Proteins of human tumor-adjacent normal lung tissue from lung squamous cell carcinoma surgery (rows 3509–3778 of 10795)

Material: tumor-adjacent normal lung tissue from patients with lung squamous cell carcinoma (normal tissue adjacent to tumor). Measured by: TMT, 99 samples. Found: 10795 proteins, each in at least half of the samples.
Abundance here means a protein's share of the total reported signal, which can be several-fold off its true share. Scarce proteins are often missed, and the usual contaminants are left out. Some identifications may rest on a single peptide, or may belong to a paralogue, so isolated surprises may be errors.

OAT (Ornithine aminotransferase, mitochondrial) | 40 ppm
PFKFB2 (6-phosphofructo-2-kinase/fructose-2,6-bisphosphatase 2) | 40 ppm
PRAM1 (PML-RARA-regulated adapter molecule 1) | 40 ppm
VPS39 (Vam6/Vps39-like protein) | 40 ppm
NUFIP2 (FMR1-interacting protein NUFIP2) | 40 ppm
PDE5A (cGMP-specific 3',5'-cyclic phosphodiesterase) | 40 ppm
MCRIP1 (Mapk-regulated corepressor-interacting protein 1) | 40 ppm
NPL (N-acetylneuraminate lyase) | 40 ppm
PARP10 (Protein mono-ADP-ribosyltransferase PARP10) | 39 ppm
BCKDHB (2-oxoisovalerate dehydrogenase subunit beta, mitochondrial) | 39 ppm
QTRT1 (Queuine tRNA-ribosyltransferase catalytic subunit 1) | 39 ppm
NECTIN2 (Nectin-2) | 39 ppm
CNOT3 (CCR4-NOT transcription complex subunit 3) | 39 ppm
COMMD5 (COMM domain-containing protein 5) | 39 ppm
TXNL4A (Thioredoxin-like protein 4A) | 39 ppm
TRIM5 (Tripartite motif-containing protein 5) | 39 ppm
PTRH2 (Peptidyl-tRNA hydrolase 2, mitochondrial) | 39 ppm
RNF123 (E3 ubiquitin-protein ligase RNF123) | 39 ppm
KRAS (GTPase KRas) | 39 ppm
RBM5 (RNA-binding protein 5) | 39 ppm
CSTF3 (Cleavage stimulation factor subunit 3) | 39 ppm
DENND4C (DENN domain-containing protein 4C) | 39 ppm
ELN (Elastin) | 39 ppm
ITPRID2 (Protein ITPRID2) | 39 ppm
TRIO (Triple functional domain protein) | 39 ppm
CTR9 (RNA polymerase-associated protein CTR9 homolog) | 39 ppm
PAAF1 (Proteasomal ATPase-associated factor 1) | 39 ppm
PDPK1 (3-phosphoinositide-dependent protein kinase 1) | 39 ppm
CDKN2AIP (CDKN2A-interacting protein) | 39 ppm
RNMT (mRNA cap guanine-N(7) methyltransferase) | 39 ppm
DYNLT1 (Dynein light chain Tctex-type 1) | 39 ppm
PIK3C2A (Phosphatidylinositol 4-phosphate 3-kinase C2 domain-containing subunit alpha) | 39 ppm
VSIG4 (V-set and immunoglobulin domain-containing protein 4) | 39 ppm
MAX (Protein max) | 39 ppm
CHD2 (Chromodomain-helicase-DNA-binding protein 2) | 39 ppm
AP1G2 (AP-1 complex subunit gamma-like 2) | 39 ppm
ENSG00000275395 | 39 ppm
DHRS1 (Dehydrogenase/reductase SDR family member 1) | 39 ppm
PCID2 (PCI domain-containing protein 2) | 39 ppm
OSBPL2 (Oxysterol-binding protein-related protein 2) | 39 ppm
FUCA2 (Plasma alpha-L-fucosidase) | 39 ppm
IGLV2-14 (Immunoglobulin lambda variable 2-14) | 39 ppm
ARHGAP30 (Rho GTPase-activating protein 30) | 39 ppm
COMMD1 (COMM domain-containing protein 1) | 39 ppm
CCDC91 (Coiled-coil domain-containing protein 91) | 39 ppm
LNPK (Endoplasmic reticulum junction formation protein lunapark) | 39 ppm
AASS (Alpha-aminoadipic semialdehyde synthase, mitochondrial) | 39 ppm
ATP2A3 (Sarcoplasmic/endoplasmic reticulum calcium ATPase 3) | 39 ppm
MARCO (Macrophage receptor MARCO) | 39 ppm
PBXIP1 (Pre-B-cell leukemia transcription factor-interacting protein 1) | 39 ppm
VTI1B (Vesicle transport through interaction with t-SNAREs homolog 1B) | 39 ppm
PRPF3 (U4/U6 small nuclear ribonucleoprotein Prp3) | 39 ppm
NBEAL1 (Neurobeachin-like protein 1) | 39 ppm
CC2D1A (Coiled-coil and C2 domain-containing protein 1A) | 39 ppm
TNFAIP8L2 (Tumor necrosis factor alpha-induced protein 8-like protein 2) | 39 ppm
PIGT (GPI-anchor transamidase component PIGT) | 39 ppm
IDI1 (Isopentenyl-diphosphate Delta-isomerase 1) | 39 ppm
BAZ1B (Tyrosine-protein kinase BAZ1B) | 39 ppm
USP10 (Ubiquitin carboxyl-terminal hydrolase 10) | 38 ppm
RAB4A (Ras-related protein Rab-4A) | 38 ppm
ABHD15 (Protein ABHD15) | 38 ppm
THEMIS2 (Protein THEMIS2) | 38 ppm
NRDC (Nardilysin) | 38 ppm
INPP1 (Inositol polyphosphate 1-phosphatase) | 38 ppm
IGFBP5 (Insulin-like growth factor-binding protein 5) | 38 ppm
ACACA (Acetyl-CoA carboxylase 1) | 38 ppm
EIF4E2 (Eukaryotic translation initiation factor 4E type 2) | 38 ppm
SLC30A9 (Proton-coupled zinc antiporter SLC30A9, mitochondrial) | 38 ppm
ENSG00000112096 | 38 ppm
ABAT (4-aminobutyrate aminotransferase, mitochondrial) | 38 ppm
FRG1 (Protein FRG1) | 38 ppm
FES (Tyrosine-protein kinase Fes/Fps) | 38 ppm
CEP170 (Centrosomal protein of 170 kDa) | 38 ppm
CHKB (Choline/ethanolamine kinase) | 38 ppm
PKN2 (Serine/threonine-protein kinase N2) | 38 ppm
WDR18 (WD repeat-containing protein 18) | 38 ppm
LCLAT1 (Lysocardiolipin acyltransferase 1) | 38 ppm
RBPMS (RNA-binding protein with multiple splicing) | 38 ppm
HIP1R (Huntingtin-interacting protein 1-related protein) | 38 ppm
RIDA (2-iminobutanoate/2-iminopropanoate deaminase) | 38 ppm
CXADR (Coxsackievirus and adenovirus receptor) | 38 ppm
TANC1 (Protein TANC1) | 38 ppm
WDR5 (WD repeat-containing protein 5) | 38 ppm
DHX30 (ATP-dependent RNA helicase DHX30) | 38 ppm
NUP210 (Nuclear pore membrane glycoprotein 210) | 38 ppm
ITGAX (Integrin alpha-X) | 38 ppm
FBXO7 (F-box only protein 7) | 38 ppm
PNKP (Bifunctional polynucleotide phosphatase/kinase) | 38 ppm
DBR1 (Lariat debranching enzyme) | 38 ppm
ARHGEF11 (Rho guanine nucleotide exchange factor 11) | 38 ppm
VKORC1L1 (Vitamin K epoxide reductase complex subunit 1-like protein 1) | 38 ppm
HBS1L (HBS1-like protein) | 38 ppm
VIRMA (Protein virilizer homolog) | 38 ppm
AGPAT3 (1-acyl-sn-glycerol-3-phosphate acyltransferase gamma) | 38 ppm
TRAPPC8 (Trafficking protein particle complex subunit 8) | 38 ppm
GAS7 (Growth arrest-specific protein 7) | 38 ppm
ENSG00000161847 | 38 ppm
MYG1 (MYG1 exonuclease) | 38 ppm
DNAJC11 (DnaJ homolog subfamily C member 11) | 38 ppm
RBM47 (RNA-binding protein 47) | 38 ppm
SH2D4A (SH2 domain-containing protein 4A) | 38 ppm
SELENOP (Selenoprotein P) | 38 ppm
EIF4EBP2 (Eukaryotic translation initiation factor 4E-binding protein 2) | 38 ppm
UBE2H (Ubiquitin-conjugating enzyme E2 H) | 38 ppm
CLASP1 (CLIP-associating protein 1) | 38 ppm
TRIM56 (E3 ubiquitin-protein ligase TRIM56) | 37 ppm
TMOD2 (Tropomodulin-2) | 37 ppm
C8orf82 (UPF0598 protein C8orf82) | 37 ppm
CFI (Complement factor I) | 37 ppm
S100A14 (Protein S100-A14) | 37 ppm
HSPB7 (Heat shock protein beta-7) | 37 ppm
ISYNA1 (Inositol-3-phosphate synthase 1) | 37 ppm
BCAT1 (Branched-chain-amino-acid aminotransferase, cytosolic) | 37 ppm
STAMBP (STAM-binding protein) | 37 ppm
ISCU (Iron-sulfur cluster assembly enzyme ISCU) | 37 ppm
VPS13A (Intermembrane lipid transfer protein VPS13A) | 37 ppm
SOWAHC (Ankyrin repeat domain-containing protein SOWAHC) | 37 ppm
CDK5 (Cyclin-dependent kinase 5) | 37 ppm
SDSL (Serine dehydratase-like) | 37 ppm
ABHD16A (Phosphatidylserine lipase ABHD16A) | 37 ppm
TARBP1 (tRNA (guanosine(18)-2'-O)-methyltransferase TARBP1) | 37 ppm
AKAP8 (A-kinase anchor protein 8) | 37 ppm
GOSR1 (Golgi SNAP receptor complex member 1) | 37 ppm
IGHV3-13 (Immunoglobulin heavy variable 3-13) | 37 ppm
CACNA2D2 (Voltage-dependent calcium channel subunit alpha-2/delta-2) | 37 ppm
CPSF2 (Cleavage and polyadenylation specificity factor subunit 2) | 37 ppm
RAB31 (Ras-related protein Rab-31) | 37 ppm
CSNK2A1 (Casein kinase II subunit alpha) | 37 ppm
OS9 (Protein OS-9) | 37 ppm
PPOX (Protoporphyrinogen oxidase) | 37 ppm
IWS1 (Protein IWS1 homolog) | 37 ppm
HIVEP1 (Zinc finger protein 40) | 37 ppm, detected in 95 of 99
EXOSC5 (Exosome complex component RRP46) | 37 ppm
NTN4 (Netrin-4) | 37 ppm
CFDP1 (Craniofacial development protein 1) | 37 ppm
TJP3 (Tight junction protein ZO-3) | 37 ppm
CYLD (Ubiquitin carboxyl-terminal hydrolase CYLD) | 37 ppm
SLC12A9 (Solute carrier family 12 member 9) | 37 ppm
EIF2B4 (Translation initiation factor eIF2B subunit delta) | 37 ppm
NOL11 (Nucleolar protein 11) | 37 ppm
THUMPD3 (tRNA (guanine(6)-N(2))-methyltransferase THUMP3) | 37 ppm
SPAG7 (Sperm-associated antigen 7) | 37 ppm
C19orf53 (Leydig cell tumor 10 kDa protein homolog) | 37 ppm
LAGE3 (EKC/KEOPS complex subunit LAGE3) | 37 ppm
ENSG00000206418 | 37 ppm
MYO5A (Unconventional myosin-Va) | 37 ppm
SPINT1 (Kunitz-type protease inhibitor 1) | 37 ppm
HGH1 (Protein HGH1 homolog) | 37 ppm
POF1B (Protein POF1B) | 37 ppm
VPS26C (Vacuolar protein sorting-associated protein 26C) | 37 ppm
XRCC1 (DNA repair protein XRCC1) | 37 ppm
MAP3K20 (Mitogen-activated protein kinase kinase kinase 20) | 37 ppm
VPS41 (Vacuolar protein sorting-associated protein 41 homolog) | 37 ppm
AP1S1 (AP-1 complex subunit sigma-1A) | 37 ppm
CYB5R2 (NADH-cytochrome b5 reductase 2) | 37 ppm
FSTL1 (Follistatin-related protein 1) | 37 ppm
ANKRD28 (Serine/threonine-protein phosphatase 6 regulatory ankyrin repeat subunit A) | 37 ppm
REPS1 (RalBP1-associated Eps domain-containing protein 1) | 37 ppm
TNIK (TRAF2 and NCK-interacting protein kinase) | 37 ppm
BECN1 (Beclin-1) | 37 ppm
RETREG3 (Reticulophagy regulator 3) | 37 ppm
CASTOR2 (Cytosolic arginine sensor for mTORC1 subunit 2) | 37 ppm
IMPA2 (Inositol monophosphatase 2) | 37 ppm
METTL26 (Methyltransferase-like 26) | 37 ppm
FAM98A (Protein FAM98A) | 37 ppm
ENSG00000167962 | 37 ppm
EXOSC8 (Exosome complex component RRP43) | 36 ppm
USP4 (Ubiquitin carboxyl-terminal hydrolase 4) | 36 ppm
ATG13 (Autophagy-related protein 13) | 36 ppm
PPP1R2 (Protein phosphatase inhibitor 2) | 36 ppm
EPM2AIP1 (EPM2A-interacting protein 1) | 36 ppm
GET4 (Golgi to ER traffic protein 4 homolog) | 36 ppm
RPRD2 (Regulation of nuclear pre-mRNA domain-containing protein 2) | 36 ppm
TARS2 (Threonine--tRNA ligase, mitochondrial) | 36 ppm
NUP35 (Nucleoporin NUP35) | 36 ppm
GTPBP4 (GTP-binding protein 4) | 36 ppm
HBQ1 (Hemoglobin subunit theta-1) | 36 ppm
ITGAL (Integrin alpha-L) | 36 ppm
RAB3D (Ras-related protein Rab-3D) | 36 ppm
VCPIP1 (Deubiquitinating protein VCPIP1) | 36 ppm
TAP2 (Antigen peptide transporter 2) | 36 ppm
TRAPPC13 (Trafficking protein particle complex subunit 13) | 36 ppm
DGKA (Diacylglycerol kinase alpha) | 36 ppm
SCAI (Protein SCAI) | 36 ppm
MAP7 (Ensconsin) | 36 ppm
FYB1 (FYN-binding protein 1) | 36 ppm
TRAF2 (TNF receptor-associated factor 2) | 36 ppm
SELENOM (Selenoprotein M) | 36 ppm
PUDP (Pseudouridine-5'-phosphatase) | 36 ppm
GLRX5 (Glutaredoxin-related protein 5, mitochondrial) | 36 ppm
PKP2 (Plakophilin-2) | 36 ppm
BPNT2 (Golgi-resident adenosine 3',5'-bisphosphate 3'-phosphatase) | 36 ppm
GABPA (GA-binding protein alpha chain) | 36 ppm
VPS51 (Vacuolar protein sorting-associated protein 51 homolog) | 36 ppm
EBNA1BP2 (Probable rRNA-processing protein EBP2) | 36 ppm
PYCR1 (Pyrroline-5-carboxylate reductase 1, mitochondrial) | 36 ppm
MTMR10 (Myotubularin-related protein 10) | 36 ppm
MROH1 (Maestro heat-like repeat-containing protein family member 1) | 36 ppm
SIGLEC1 (Sialoadhesin) | 36 ppm
LZTS1 (Leucine zipper putative tumor suppressor 1) | 36 ppm
NT5C3A (Cytosolic 5'-nucleotidase 3A) | 36 ppm
REL (Proto-oncogene c-Rel) | 36 ppm
HCCS (Holocytochrome c-type synthase) | 36 ppm
EXOSC7 (Exosome complex component RRP42) | 36 ppm
RABGGTB (Geranylgeranyl transferase type-2 subunit beta) | 36 ppm
TRRAP (Transformation/transcription domain-associated protein) | 36 ppm
ATP2C1 (Calcium-transporting ATPase type 2C member 1) | 36 ppm
MAPK13 (Mitogen-activated protein kinase 13) | 36 ppm
ATAD1 (Outer mitochondrial transmembrane helix translocase) | 36 ppm
C2CD5 (C2 domain-containing protein 5) | 36 ppm
GALNS (N-acetylgalactosamine-6-sulfatase) | 36 ppm
CBL (E3 ubiquitin-protein ligase CBL) | 36 ppm
ACTN2 (Alpha-actinin-2) | 36 ppm
DHRS7B (Dehydrogenase/reductase SDR family member 7B) | 36 ppm
MICALL1 (MICAL-like protein 1) | 36 ppm
THOC3 (THO complex subunit 3) | 36 ppm
STK3 (Serine/threonine-protein kinase 3) | 36 ppm
TSPAN8 (Tetraspanin-8) | 36 ppm
SDR39U1 (Epimerase family protein SDR39U1) | 36 ppm
OSBPL8 (Oxysterol-binding protein-related protein 8) | 36 ppm
MISP (Mitotic interactor and substrate of PLK1) | 35 ppm
MVK (Mevalonate kinase) | 35 ppm
BICDL2 (BICD family-like cargo adapter 2) | 35 ppm
ENSG00000153789 | 35 ppm, detected in 90 of 99
GRK2 (Beta-adrenergic receptor kinase 1) | 35 ppm
FILIP1L (Filamin A-interacting protein 1-like) | 35 ppm
ELP1 (Elongator complex protein 1) | 35 ppm
HTT (Huntingtin) | 35 ppm
MLKL (Mixed lineage kinase domain-like protein) | 35 ppm
ME3 (NADP-dependent malic enzyme, mitochondrial) | 35 ppm
NAAA (N-acylethanolamine-hydrolyzing acid amidase) | 35 ppm
ASNS (Asparagine synthetase [glutamine-hydrolyzing]) | 35 ppm
ATXN3 (Ataxin-3) | 35 ppm
TBCK (TBC domain-containing protein kinase-like protein) | 35 ppm
BCAR3 (Breast cancer anti-estrogen resistance protein 3) | 35 ppm
RFC2 (Replication factor C subunit 2) | 35 ppm
NDUFAF2 (NADH dehydrogenase [ubiquinone] 1 alpha subcomplex assembly factor 2) | 35 ppm
MAPK9 (Mitogen-activated protein kinase 9) | 35 ppm
RICTOR (Rapamycin-insensitive companion of mTOR) | 35 ppm
RBM42 (RNA-binding protein 42) | 35 ppm
PLCB2 (1-phosphatidylinositol 4,5-bisphosphate phosphodiesterase beta-2) | 35 ppm
LRMDA (Leucine-rich melanocyte differentiation-associated protein) | 35 ppm
PRKCI (Protein kinase C iota type) | 35 ppm
KIAA1143 (Uncharacterized protein KIAA1143) | 35 ppm
ARHGEF37 (Rho guanine nucleotide exchange factor 37) | 35 ppm
RNF40 (E3 ubiquitin-protein ligase BRE1B) | 35 ppm
MBOAT7 (Membrane-bound acylglycerophosphatidylinositol O-acyltransferase MBOAT7) | 35 ppm
EDC3 (Enhancer of mRNA-decapping protein 3) | 35 ppm
CMPK2 (UMP-CMP kinase 2, mitochondrial) | 35 ppm
FIP1L1 (Pre-mRNA 3'-end-processing factor FIP1) | 35 ppm
EPG5 (Ectopic P granules protein 5 homolog) | 35 ppm
COG1 (Conserved oligomeric Golgi complex subunit 1) | 35 ppm
MEMO1 (Protein MEMO1) | 35 ppm
ARMH3 (Armadillo-like helical domain-containing protein 3) | 35 ppm
MMUT (Methylmalonyl-CoA mutase, mitochondrial) | 35 ppm
PIN4 (Peptidyl-prolyl cis-trans isomerase NIMA-interacting 4) | 35 ppm
TMEM63A (Mechanosensitive cation channel TMEM63A) | 35 ppm
CTDP1 (RNA polymerase II subunit A C-terminal domain phosphatase) | 35 ppm
MTM1 (Myotubularin) | 35 ppm
ZC3H14 (Zinc finger CCCH domain-containing protein 14) | 35 ppm
ZNF326 (DBIRD complex subunit ZNF326) | 35 ppm
NFKBIB (NF-kappa-B inhibitor beta) | 35 ppm
DPF2 (Zinc finger protein ubi-d4) | 35 ppm
HSPA12A (Heat shock 70 kDa protein 12A) | 35 ppm
VASN (Vasorin) | 35 ppm
TOMM20 (Mitochondrial import receptor subunit TOM20 homolog) | 35 ppm
NDUFC2 (NADH dehydrogenase [ubiquinone] 1 subunit C2) | 35 ppm
NECAP1 (Adaptin ear-binding coat-associated protein 1) | 35 ppm
GIMAP2 (GTPase IMAP family member 2) | 35 ppm
MAP4K4 (Mitogen-activated protein kinase kinase kinase kinase 4) | 35 ppm